Protein YhjJ (yhjJ) in Escherichia coli

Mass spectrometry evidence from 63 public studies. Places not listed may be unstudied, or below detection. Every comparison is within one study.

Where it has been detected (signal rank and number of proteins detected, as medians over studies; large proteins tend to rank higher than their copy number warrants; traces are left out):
cultured cells (Escherichia coli with Escherichia virus T7) [no. 630 of 2700 (1 study)]
cultured cells [no. 780 of 1800 (55 studies, middle half 590 to 910)]
cultured cells (Escherichia coli with Escherichia phage hildybeyeler) [no. 1100 of 2400 (1 study)]
biofilm [no. 1000 of 2100 (2 studies)]
cultured cells (Escherichia coli with Piromyces finnis) [no. 1000 of 1600 (1 study)]

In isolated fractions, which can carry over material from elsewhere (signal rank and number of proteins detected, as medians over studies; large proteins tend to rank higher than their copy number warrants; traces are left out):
cultured cells, extracellular vesicles [no. 170 of 580 (1 study)]
cultured cells, membrane vesicles [no. 440 of 1500 (1 study)]
cultured cells, membrane vesicles, gradient fraction 8 [no. 530 of 2000 (1 study)]

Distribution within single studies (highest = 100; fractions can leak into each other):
fractions of cultured cells: membrane vesicles, gradient fraction 8 100, membrane vesicles 89, membrane vesicles, gradient fraction 7 83, membranes 78, down to membrane vesicles, gradient fraction 3 43

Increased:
Escherichia coli K-12 MG1655 cells grown in MOPS glucose minimal medium; fur deletion vs wild type, aerobic growth: 1.6x (n=3)
Escherichia coli K-12 cells growing in LB; 90 min outgrowth vs stationary phase (0 min): 2.8x (n=2)
Escherichia coli K-12 MG1655 cells grown in Gutnick minimal medium and nitrogen-starved for 24 h; hfq deletion vs wild type: 2.5x (n=3)
soluble fraction of E. coli delta metC cells grown in minimal medium to stationary phase; Resc4 expression vs natural metC expression: 2x (n=3)
human SNU-C5 colorectal cancer cells; EPEC-1 TirAA infection (2 h) vs uninfected: 34x (n=2)

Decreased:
Escherichia coli K-12 MG1655 cultures; 5x rnpA49 amplification vs rnpA49 parent, both at 40 C: 1.3x (n=2)
engineered formatotrophic Escherichia coli K4 strains carrying the mevalonate pathway plasmid; K4M* strain vs K4e parental strain, during mevalonate production: 1.6x (n=4)
engineered formatotrophic Escherichia coli K4 strains carrying the mevalonate pathway plasmid; evolved K4Me1 vs K4e parental strain, during mevalonate production: 1.7x (n=4)
engineered formatotrophic Escherichia coli K4 strains carrying the mevalonate pathway plasmid; evolved K4Me2 vs K4e parental strain, during mevalonate production: 1.7x (n=4)
engineered formatotrophic Escherichia coli K4 strains; K4M* strain vs K4e parental strain: 1.9x (n=3); this study has 2 more such comparisons
Escherichia coli BW25113 cells grown in Mueller Hinton broth, stationary phase; tolC ybjP double deletion vs wild type, stationary phase: 1.5x (n=3)

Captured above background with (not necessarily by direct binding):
streptavidin pull-downs from wild-type Escherichia coli cell lysate; Ap3A photoaffinity probe vs control compound con-1: quantified only in Ap3A probe (n=3)
streptavidin pull-downs from wild-type Escherichia coli cell lysate; Ap4A photoaffinity probe vs control compound con-1: quantified only in Ap4A probe (n=3)
streptavidin pull-downs from wild-type Escherichia coli cell lysate; Ap4A photoaffinity probe with UV vs without UV: quantified only in Ap4A probe (n=3)